**MRPL34 – Large ribosomal subunit protein bL34m in Homo sapiens (entries 1 to 164 of 328)**

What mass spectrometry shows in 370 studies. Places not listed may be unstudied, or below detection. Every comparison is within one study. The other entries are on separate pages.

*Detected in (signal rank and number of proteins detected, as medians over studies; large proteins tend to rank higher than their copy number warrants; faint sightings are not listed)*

* jejunal enteroids: no. 880 of 6700 (1 study)
* jejunal mucosa: no. 950 of 6400 (1 study)
* MFM223 and MDA-MB-231 cells: no. 1000 of 6900 (1 study)
* jejunal enterocytes: no. 1000 of 6200 (1 study)
* Flp-In T-REx 293 cells: no. 1400 of 8300 (1 study)
* glioblastoma primary cells: no. 960 of 3200 (1 study)
* aortic endothelial cells: no. 1700 of 8600 (1 study)
* lung endothelial cells: no. 1700 of 8500 (1 study)
* KM12C cells: no. 1600 of 6800 (1 study)
* T-REx-293 cells: no. 1800 of 8900 (1 study)
* kidney endothelial cells: no. 1800 of 8500 (1 study)
* CD4+ T cells: no. 1800 of 7700 (2 studies, 1600 to 1900)
* brain endothelial cells: no. 1900 of 8500 (1 study)
* cardiac endothelial cells: no. 1900 of 8400 (1 study)
* HUVEC: no. 2000 of 8900 (2 studies, 1800 to 2100)
* H441 cells: no. 1800 of 7600 (3 studies, 1800 to 2200)
* BE(2)-C cells: no. 1800 of 7400 (1 study)
* MCF10A cells: no. 1800 of 7300 (4 studies, 1300 to 3600)
* iPSC-derived cardiomyocytes: no. 2000 of 8500 (2 studies, 1700 to 2300)
* telencephalic organoids: no. 1700 of 5900 (1 study)
* liver endothelial cells: no. 2000 of 8400 (1 study)
* mobilized peripheral blood CD34+ cells: no. 2100 of 8300 (1 study)
* blood outgrowth endothelial cells: no. 2100 of 8300 (1 study)
* leukemic stem/progenitor cells: no. 2100 of 7800 (1 study)
* SK-MEL-28 cells: no. 2500 of 11000 (1 study)
* VL-17A cells: no. 1900 of 6100 (1 study)
* A2780 cells: no. 2100 of 7600 (2 studies, 1100 to 3000)
* pancreatic cancer cells: no. 1900 of 5900 (2 studies, 1500 to 2200)
* KM12 cells: no. 2000 of 6700 (1 study)
* EA.hy926 cells: no. 2200 of 7900 (2 studies, 1900 to 2500)
* melanoma tumor: no. 1300 of 2700 (1 study)
* H1299 cells: no. 2200 of 7500 (2 studies, 1900 to 2500)
* lymphoma cell lines: no. 2400 of 9100 (1 study)
* microglia: no. 2200 of 7200 (1 study)
* neural stem cells: no. 2400 of 8400 (2 studies, 2200 to 2600)
* pluripotent stem cells: no. 2000 of 5600 (1 study)
* U2OS cells: no. 2300 of 7600 (5 studies, 1400 to 5300)
* PSN1 cells: no. 2500 of 8900 (1 study)
* intestine: no. 1400 of 2600 (1 study)
* colorectal adenoma: no. 1900 of 5200 (2 studies, 1300 to 2500)
* MV4-11 cells: no. 2300 of 7000 (4 studies, 1400 to 3600)
* iPSC-derived neurons: no. 2400 of 7600 (2 studies, 1800 to 3000)
* HT-29 cells: no. 2500 of 8300 (4 studies, 1400 to 3200)
* prostate cancer cells: no. 2600 of 8400 (2 studies, 1600 to 3500)
* SW620 cells: no. 2300 of 6800 (3 studies, 1800 to 5000)
* NCI-H660 cells: no. 2700 of 9500 (1 study)
* LNCaP cells: no. 2500 of 7700 (2 studies, 2100 to 2900)
* H460 cells: no. 2300 of 6500 (1 study)
* Merkel cell carcinoma xenograft tumor (Homo sapiens with Mus musculus): no. 3000 of 11000 (1 study)
* differentiated neural progenitor cells: no. 2300 of 5900 (1 study)
* SK-MEL-2 cells: no. 2400 of 6600 (1 study)
* bone marrow plasma cells: no. 1600 of 2800 (1 study)
* SK-BR-3 cells: no. 2100 of 4500 (2 studies, 2000 to 2100)
* HaCaT cells: no. 3000 of 9000 (2 studies, 1700 to 4200)
* lung microvascular endothelial cells: no. 2100 of 4600 (1 study)
* KM12SM cells: no. 2600 of 6700 (1 study)
* induced hepatocytes: no. 2400 of 5900 (1 study)
* CuFi-5 cells: no. 1900 of 3700 (1 study)
* MEG-01 cells: no. 2700 of 7300 (2 studies, 2300 to 3100)
* RPE1 cells: no. 1700 of 2900 (1 study)
* Panc-1 cells: no. 2900 of 7800 (3 studies, 2600 to 3400)
* LS180 cells: no. 3400 of 11000 (1 study)
* THP-1 cells: no. 2600 of 6300 (4 studies, 2300 to 3500)
* Huh7 cells: no. 2900 of 7600 (7 studies, 1500 to 5200)
* skin fibroblasts: no. 2800 of 7300 (2 studies, 2200 to 3400)
* Calu-3 cells: no. 2900 of 7400 (1 study)
* OV231 cells: no. 2800 of 7200 (1 study)
* induced pluripotent stem cells: no. 3000 of 7800 (7 studies, 1700 to 5400)
* iPSC-derived cardiomyocyte differentiation culture: no. 2200 of 4400 (1 study)
* HepG2 cells: no. 2900 of 7400 (14 studies, middle half 2000 to 3400)
* 22Rv1 cells: no. 2700 of 6300 (4 studies, 1300 to 3900)
* KCNR cells: no. 3200 of 8700 (1 study)
* SW480 cells: no. 3000 of 7400 (6 studies, 1500 to 5100)
* kidney tubules: no. 2500 of 5000 (1 study)
* HSC-6 cells: no. 2000 of 3200 (1 study)
* iPSC-derived astrocytes: no. 2700 of 6000 (2 studies, 2200 to 3300)
* N/TERT-1 keratinocytes: no. 2900 of 6900 (1 study)
* HAP1 cells: no. 3100 of 7800 (4 studies, 2600 to 5100)
* A375 cells: no. 3200 of 8000 (3 studies, 2300 to 3400)
* MCF-7 cells: no. 3000 of 7200 (11 studies, middle half 2300 to 4200)
* OMM2.3 cells: no. 2000 of 3300 (1 study)
* SH-SY5Y cells: no. 3300 of 8600 (8 studies, middle half 2400 to 4600)
* DLD-1 cells: no. 3400 of 8900 (3 studies, 1900 to 6000)
* NCI-H2030 cells: no. 2700 of 5600 (2 studies, 2600 to 2700)
* neural progenitor cells: no. 3100 of 7500 (2 studies, 2800 to 3400)
* T47D cells: no. 2700 of 5900 (1 study)
* soleus muscle: no. 2100 of 3600 (1 study)
* adrenal gland: no. 2800 of 6300 (1 study)
* Ramos cells: no. 3000 of 6800 (1 study)
* colon goblet cells: no. 2900 of 6800 (1 study)
* Huh7 cells (Homo sapiens with Severe acute respiratory syndrome coronavirus 2): no. 3100 of 7600 (1 study)
* K562 cells: no. 3000 of 7000 (9 studies, middle half 2300 to 3300)
* OVCAR-3 cells: no. 3400 of 8700 (2 studies, 3100 to 3700)
* HEK293T cells: no. 3100 of 7300 (13 studies, middle half 2300 to 3800)
* MAST109 cells: no. 3400 of 8700 (1 study)
* Calu-3 cells (Homo sapiens with Severe acute respiratory syndrome coronavirus 2): no. 3200 of 7400 (1 study)
* proximal tubular epithelial cells: no. 2900 of 6400 (1 study)
* KYSE-270 cells: no. 3400 of 8300 (1 study)
* HEK293 cells: no. 3100 of 7200 (21 studies, middle half 2300 to 3900)
* limbal epithelial stem cells: no. 2400 of 4100 (1 study)
* lung adenocarcinoma cells: no. 3200 of 7100 (2 studies, 2300 to 4000)
* EBC-1 cells: no. 3100 of 7100 (1 study)
* KM12L4a cells: no. 2800 of 5600 (1 study)
* HEK293A cells: no. 2500 of 4400 (1 study)
* Kasumi-1 cells: no. 2600 of 4500 (1 study)
* 293T cells (Homo sapiens with Severe acute respiratory syndrome coronavirus 2): no. 3400 of 7600 (1 study)
* prostate cancer organoids: no. 3200 of 7100 (1 study)
* 293T cells: no. 3400 of 7600 (1 study)
* NCI-H1975 cells: no. 3400 of 7900 (1 study)
* bone marrow stromal stem cells: no. 2400 of 3700 (1 study)
* LPS141 cells: no. 3200 of 6600 (1 study)
* SU.86.86 cells: no. 3500 of 7900 (1 study)
* PC-3 cells: no. 3400 of 7600 (3 studies, 2200 to 4300)
* endothelial colony forming cells: no. 3600 of 8300 (1 study)
* heart: no. 2600 of 4400 (2 studies, 2500 to 2800)
* imBMEP-A cells: no. 2300 of 3500 (1 study)
* embryonic stem cells: no. 3300 of 7200 (3 studies, 3200 to 6200)
* A431 cells: no. 3500 of 7900 (3 studies, 2700 to 3800)
* SK-MEL-147 cells: no. 3600 of 8000 (1 study)
* epidermis of skin equivalent: no. 2400 of 3700 (1 study)
* rectal cancer: no. 2500 of 4000 (1 study)
* A549 cells: no. 3500 of 7400 (11 studies, middle half 2800 to 4100)
* BLM cells: no. 3600 of 7700 (1 study)
* Mast97 cells: no. 3800 of 8700 (1 study)
* WM239A cells: no. 3500 of 7200 (1 study)
* LNCaP AI cells: no. 3400 of 6700 (1 study)
* A549-ACE2 cells: no. 2700 of 4300 (1 study)
* DAOY cells: no. 3200 of 5900 (2 studies, 1500 to 4800)
* A549-ACE2 cells (Homo sapiens with Severe acute respiratory syndrome coronavirus 2): no. 2900 of 4800 (1 study)
* Caco-2 cells: no. 3500 of 7100 (2 studies, 3200 to 3800)
* anterior lens capsule: no. 3100 of 5500 (1 study)
* MDA-MB-231 cells: no. 3200 of 5700 (11 studies, middle half 2500 to 3500)
* MOLM-13 cells: no. 3700 of 7600 (2 studies, 3400 to 4000)
* iPSC-derived macrophages: no. 4000 of 9100 (1 study)
* MM.1S cells: no. 3500 of 6800 (5 studies, 2100 to 4800)
* HEK293 Flp-In cells: no. 3900 of 8400 (1 study)
* mesenchymal stem cells: no. 3500 of 6800 (1 study)
* HCT116 cells: no. 3500 of 6700 (13 studies, middle half 2500 to 4200)
* SW1463 cells: no. 4000 of 8600 (1 study)
* cholangiocytes: no. 3700 of 7500 (1 study)
* Caco-2 cells (Homo sapiens with Severe acute respiratory syndrome coronavirus 2): no. 3700 of 7400 (1 study)
* Hs 578T cells: no. 3300 of 5800 (1 study)
* hepatocytes: no. 3200 of 5200 (1 study)
* low-grade serous ovarian carcinoma cell lines: no. 3200 of 5500 (1 study)
* intestinal organoid monolayers (Homo sapiens with microbial community): no. 3500 of 6300 (1 study)
* CD8+ CAR-T cells: no. 3500 of 6400 (1 study)
* BeWo b30 cells: no. 2800 of 4000 (1 study)
* 1321N1 cells: no. 4600 of 11000 (1 study)
* T cells: no. 3200 of 5300 (2 studies, 3000 to 3400)
* brain microvascular endothelial cells: no. 3600 of 6500 (2 studies, 3500 to 3700)
* Jurkat cells: no. 3900 of 7500 (5 studies, 3000 to 5000)
* glioblastoma cells: no. 3700 of 6900 (2 studies, 1500 to 5900)
* astrocytes (Homo sapiens with Human immunodeficiency virus 1 with Severe acute respiratory syndrome coronavirus 2): no. 3300 of 5600 (1 study)
* RH36 cells: no. 2900 of 4300 (1 study)
* BT-474 cells: no. 4000 of 8000 (2 studies, 2900 to 5100)
* MIA PaCa-2 cells: no. 3700 of 6800 (5 studies, 2600 to 4700)
* OCI-AML2 cells: no. 3000 of 4400 (1 study)
* trophectoderm-like cells: no. 4200 of 8600 (1 study)
* TT cells: no. 4100 of 8100 (1 study)
* MDA-MB-468 cells: no. 4700 of 11000 (1 study)
* valve interstitial cells: no. 4000 of 7600 (1 study)
* RD cells: no. 4000 of 7700 (2 studies, 2700 to 5400)
* skin tumor: no. 3800 of 6500 (1 study)
* dermal fibroblasts: no. 3800 of 6400 (3 studies, 2700 to 4800)